# Gallus gallus Matrix AAA peptidase interacting protein 1 (MAIP1) [A0A8V0ZXE8]

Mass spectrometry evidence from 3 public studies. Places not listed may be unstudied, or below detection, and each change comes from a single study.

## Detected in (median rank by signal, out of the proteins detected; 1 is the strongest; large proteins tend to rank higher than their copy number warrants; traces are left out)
  liver [rank 2000 of 5300 (1 study)]
  DT40 cells [rank 1900 of 4100 (1 study)]
  brain [rank 3800 of 6300 (1 study)]